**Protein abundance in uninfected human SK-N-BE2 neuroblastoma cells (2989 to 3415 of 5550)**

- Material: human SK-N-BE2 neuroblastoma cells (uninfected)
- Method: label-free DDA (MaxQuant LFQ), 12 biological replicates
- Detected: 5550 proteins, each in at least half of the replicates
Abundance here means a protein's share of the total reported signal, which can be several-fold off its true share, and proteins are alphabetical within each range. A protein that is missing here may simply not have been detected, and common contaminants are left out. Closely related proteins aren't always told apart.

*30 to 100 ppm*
- CHD1L
- CIP2A
- GCSH
- GTF2E2
- NT5C3A
- PARP2
- PLS1
- POMK
- PPFIBP1
- TRIM2
- ZNF318

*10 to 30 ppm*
- AAMDC
- ABCB6
- ABCF3
- ACBD6
- ACO1
- ACSF3
- ACTL6B
- AFAP1
- AGFG1
- AGPAT4
- AIDA
- AKAP13
- AKAP17A
- AKT3
- ALDH1L1
- ALDH4A1
- ALG8
- ALG9
- ALKBH2
- ANAPC2
- AP3S1
- APEH
- ARAP1
- ARF6
- ARFGAP1
- ARFIP2
- ARHGEF28
- ARL1
- ARRB2
- ASAH1
- ASCC1
- ASRGL1
- ATAD2B
- ATE1
- ATG3
- ATP6AP1
- ATP6V1D
- BAZ2A
- BCKDK
- BCL11A
- BCOR
- BOLA1
- BORCS6
- BRAT1
- C12orf57
- C5orf24
- CAMK2G
- CAMLG
- CAMSAP1
- CASP3
- CBL
- CBX2
- CCDC51
- CCNB1
- CCNB2
- CCNT1
- CD248
- CD59
- CD81
- CDC16
- CDC23
- CDK2
- CDK2AP1
- CDK4
- CDS2
- CEND1
- CEP55
- CHCHD4
- CHCHD6
- CHMP2A
- CIAO1
- CLMP
- CLN6
- CNOT2
- CNRIP1
- COA6
- COA7
- COL6A1
- COLEC11
- COMMD9
- COX20
- COX6A1
- CPE
- CRYZL1
- CSNK1E
- CSRP2
- CYBC1
- CYFIP2
- CZIB
- DAXX
- DDX28
- DICER1
- DNAJC10
- DNAJC12
- DNAJC17
- DUSP12
- EARS2
- ECI2
- ECSIT
- EHBP1
- EIF4E2
- ELOA
- EMC7
- ENOPH1
- EPHX1
- EPHX2
- ERC1
- ERI1
- ESRRG
- EXD2
- EXOC1
- EXOC2
- FAHD2A/FAHD2B
- FAM91A1
- FARP1
- FCF1
- FIBP
- FN3KRP
- FNBP4
- FNTA
- FOCAD
- FOXRED1
- FUNDC2
- GABPA
- GATA2
- GCFC2
- GGPS1
- GHITM
- GINS1
- GLCCI1
- GMPR2
- GNL3L
- GNPAT
- GNPNAT1
- GOSR2
- GPAA1
- GPAT4
- GPATCH8
- GPT2
- GSE1
- GSTZ1
- GTF2B
- HCCS
- HIP1R
- HLA-A
- HMGCL
- HMMR
- HSPA13
- HYPK
- IDI1
- IFT27
- IGBP1
- IKBIP
- INIP
- INPPL1
- INTS10
- INTS12
- INTS14
- INTS5
- ISCA1
- ISG20L2
- IVNS1ABP
- JMJD6
- JUP
- KANK4
- KAT8
- KIF26B
- KIF3B
- KLHL13/KLHL9
- KPNA1
- KPNA3
- LANCL2
- LCMT1
- LDB1
- LLPH
- LRCH2
- LRRC8A
- LRWD1
- LSAMP
- LSG1
- LSM1
- LUC7L2
- LYPLAL1
- M0QYT0 RRM domain-containing protein
- M6PR
- MAOA
- MAP4K5
- MAPK3
- MAPRE2
- MED12
- MED15
- MED16
- MED27
- MEN1
- MICAL3
- MINPP1
- MIOS
- MLF2
- MOB1A
- MON2
- MORF4L2
- MPHOSPH6
- MPI
- MRM3
- MRPL18
- MRPL30
- MRPL33
- MRPL51
- MRPL55
- MRPS10
- MRPS14
- MRPS15
- MRPS16
- MRPS6
- MT-CO1
- MT-ND5
- MTCL2
- MTERF3
- MYO19
- NAV1
- NCAPH2
- NDUFAF1
- NDUFAF3
- NDUFAF7
- NDUFB3
- NDUFB8
- NFS1
- NHSL2
- NIT1
- NME7
- NOL3
- NOL8
- NOSIP
- NR2C2AP
- NRM
- NSUN4
- NT5C
- NT5DC2
- NT5DC3
- NUBP1
- NUDCD3
- NUDT9
- NUMB
- OCRL
- OSGEPL1
- PACS1
- PARD3
- PCCA
- PDCD10
- PDE12
- PDK1
- PEG10
- PEX19/DCAF8
- PIGK
- PIK3R4
- PLCB3
- PLK1
- PMM2
- PNPLA6
- POGLUT2
- POLB
- POLG2
- POLR1D
- POLR1F
- POLR2I
- POLR3A
- POLR3C
- PPIP5K2
- PRIM1
- PRKAA1
- PRORP
- PRRC1
- PTP4A2
- PURB
- QKI
- QRSL1
- QTRT2
- RAB2B
- RAB33A
- RAB3C
- RABEP1
- RABGGTB
- RAC3
- RAD51
- RALGAPB
- RB1
- RBM20
- RBM6
- RBM7
- RBMS1
- RBMXL1
- RCC1L
- RELA
- RFX1
- RHEB
- RHOG
- RIOK1
- RMND1
- RNASEH2B
- RNF114
- RNF126
- RNGTT
- ROMO1
- RRAGA/RRAGB
- RRP36
- RSBN1
- RSBN1L
- RTCA
- SACS
- SBNO1
- SCAF1
- SCARB1
- SCOC
- SCYL1
- SDAD1
- SDC1
- SDE2
- SDF2
- SEC24A
- SELENOI
- SFXN4
- SH3BGRL3
- SH3GLB2
- SLAIN2
- SLC30A9
- SLC38A1
- SMC5
- SMC6
- SNAP23
- SNIP1
- SOAT1
- SP3
- SPAG5
- SPATS2
- SSBP3
- SSR3
- STAG1
- STX10
- STX18
- SUMF2
- SYP
- TACC3
- TAF2
- TAF5
- TAF6
- TANC1
- TASOR
- TBCC
- TCEAL4
- TDRKH
- TELO2
- TFB1M
- TLN2
- TMED1
- TMEM11
- TMEM165
- TMEM201
- TMEM70
- TMEM87A
- TMEM97
- TMOD3
- TMT1A
- TNKS1BP1
- TP53
- TRIM67
- TRMT61B
- TRUB1
- TSSC4
- TTC1
- TTC27
- TTK
- TWIST1/TWIST2
- UAP1
- UBE2G1
- UBE2G2
- UBE2Q1
- UBE2R2
- UBLCP1
- UBXN4
- UFC1
- UFM1
- UFSP2
- UHRF2
- UNG
- UNK
- UPF2
- UQCC1
- URB2
- USP11
- USP22
- UTP23
- VARS2
- VCPIP1
- VPS28
- VPS4B
- VPS53
- WASHC4
- WBP2
- WDR4
- WDR55
- WEE1
- YIPF5
- YTHDC2
- YY1
- ZC3HAV1L
- ZFP91
- ZMIZ1/ZMIZ2
- ZNF148
- ZNF22
- ZNF384
- ZNF428
- ZNF512B
- ZNF609
- ZNF687
- ZWILCH
- ZZEF1